Homo sapiens Diphosphoinositol polyphosphate phosphohydrolase 3-alpha (NUDT10)

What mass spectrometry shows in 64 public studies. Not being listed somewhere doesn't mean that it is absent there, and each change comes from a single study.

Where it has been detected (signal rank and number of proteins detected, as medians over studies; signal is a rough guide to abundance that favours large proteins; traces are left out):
trophectoderm-like cells  #920 of 8600 (1 study)
iPSC-derived cortical neurons  #1800 of 5500 (2 studies, 1000 to 2500)
MAST109 cells  #2600 of 8700 (1 study)
Mast97 cells  #2600 of 8700 (1 study)
iPSC-derived podocytes  #1700 of 3400 (1 study)
embryonic stem cells  #2400 of 6200 (2 studies, 1500 to 3300)
GSC456 glioblastoma stem cells  #2700 of 7000 (1 study)
midbrain organoids  #1600 of 2500 (1 study)
lymphoma cell lines  #3200 of 9100 (1 study)
iPS cells  #2900 of 7100 (2 studies, 2600 to 3200)
KCNR cells  #3200 of 8700 (1 study)
neural progenitor cells  #3000 of 7500 (2 studies, 790 to 5200)
differentiated neural progenitor cells  #2900 of 5900 (1 study)
testis  #2900 of 5700 (1 study)
IMR-90 cells  #3500 of 8500 (1 study)
SH-SY5Y cells  #3600 of 9000 (4 studies, 1700 to 3900)
U2OS cells  #3200 of 7100 (4 studies, 2000 to 4400)
HEK293T cells  #3500 of 8300 (8 studies, middle half 2600 to 4600)
induced pluripotent stem cells  #3500 of 8000 (4 studies, 2400 to 6300)
induced neurons  #3900 of 8100 (2 studies, 2100 to 5700)
mobilized peripheral blood CD34+ cells  #3900 of 8300 (1 study)
medulloblastoma  #3700 of 7200 (1 study)
urinary bladder  #3100 of 4600 (1 study)
cerebral organoids  #3900 of 7200 (2 studies, 2700 to 5000)
HT-1080 cells  #4300 of 8900 (1 study)
UM-UC-3 cells  #3300 of 5200 (1 study)
Jurkat cells  #4300 of 8800 (2 studies, 3900 to 4700)
iPSC-derived neurons  #4400 of 8100 (3 studies, 1900 to 4900)
giant cell tumor of bone cells  #4200 of 7000 (1 study)
osteosarcoma cells  #4300 of 7100 (1 study)
BT-549 cells  #4500 of 7000 (1 study)
HEK293 cells  #4600 of 7100 (7 studies, 2400 to 6000)
bone marrow mesenchymal stem cells  #4800 of 7100 (1 study)

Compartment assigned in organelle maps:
cytosol  U2OS cells, HEK293 cells

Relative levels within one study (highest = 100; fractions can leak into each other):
bone cancer cell lines 100, soft tissue cancer cell lines 16, central nervous system cancer cell lines 14, pleura cancer cell lines 14, down to endometrium cancer cell lines 2
BE-13 cells 100, PEER cells 84, MOLT-14 cells 72, PF-382 cells 66, down to REH cells 7
HEK293T cells 100, SK-N-AS cells 55, Jurkat cells 51, CAL-33 cells 40

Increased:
H9 human embryonic stem cells differentiating into induced neurons by NGN2 induction | day 1 vs day 0 of neuronal differentiation | 1.3x (n=2)
H9 human embryonic stem cells differentiating into induced neurons by NGN2 induction | day 2 vs day 0 of neuronal differentiation | 1.6x (n=2)
H9 human embryonic stem cells differentiating into induced neurons by NGN2 induction | day 4 vs day 0 of neuronal differentiation | 1.8x (n=2)
H9 human embryonic stem cells differentiating into induced neurons by NGN2 induction | day 6 vs day 0 of neuronal differentiation | 2x (n=2); this study has 3 more such comparisons
human induced pluripotent stem cells 201B7 vs human dermal fibroblasts HDF1388 in culture | iPSC 201B7 vs parental dermal fibroblasts | quantified only in iPSC (n=3)
human KOLF2.1J iPSCs differentiated into neurons in culture | day 3 of neuronal differentiation vs undifferentiated iPSCs | 1.7x (n=5)
human KOLF2.1J iPSCs differentiated into neurons in culture | day 7 of neuronal differentiation vs undifferentiated iPSCs | 1.5x (n=5)
human KOLF2.1J iPSCs differentiated into neurons in culture | day 10 of neuronal differentiation vs undifferentiated iPSCs | 1.8x (n=5)
human KOLF2.1J iPSCs differentiated into neurons in culture | day 14 of neuronal differentiation vs undifferentiated iPSCs | 2x (n=5)
human LUHMES cells differentiated towards neurons in culture | day 15 of differentiation vs day 0, wild type | 3.2x (n=3)

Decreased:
adipocytes differentiated in culture from stromal vascular fraction cells of human subcutaneous adipose tissue | rosiglitazone vs solvent control | 2.5x (n=7)
human GSC456 glioblastoma stem cells | YRDC knockdown vs control knockdown, both in high threonine medium | 1.4x (n=4)
human induced pluripotent stem cells differentiated into keratinocytes in culture | day 17 of differentiation vs day 0 | quantified only in Day 0 (n=5)
human Ff-I01 iPSCs differentiated into hepatocyte-like cells in 2D culture | day 7 of differentiation vs day 0 iPSCs | 2.4x (n=3)
human Ff-I01 iPSCs differentiated into hepatocyte-like cells in 2D culture | day 9 of differentiation vs day 0 iPSCs | 3.2x (n=3)
human Ff-I01 iPSCs differentiated into hepatocyte-like cells in 2D culture | day 11 of differentiation vs day 0 iPSCs | 7.1x (n=3)
human Ff-I01 iPSCs differentiated into hepatocyte-like cells in 2D culture | day 13 of differentiation vs day 0 iPSCs | 13x (n=3); this study has 2 more such comparisons
human SH-SY5Y neuroblastoma cells | retinoic acid in 10% FBS for 6 days vs undifferentiated | 2.1x (n=3)
human SH-SY5Y neuroblastoma cells | retinoic acid then retinoic acid plus TPA in 10% FBS for 6 days vs undifferentiated | 2x (n=3)
human SH-SY5Y neuroblastoma cells | retinoic acid in 3% FBS for 6 days vs undifferentiated | 1.9x (n=3)

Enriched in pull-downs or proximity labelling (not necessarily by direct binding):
anti-GFP pull-downs from human U2OS cells | GFP-VPS4a pull-down vs GFP control pull-down | quantified only in VPS4a bait (n=3)

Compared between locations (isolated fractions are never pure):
human neural stem cells | nucleus vs cytosol | 3.3x lower (n=4)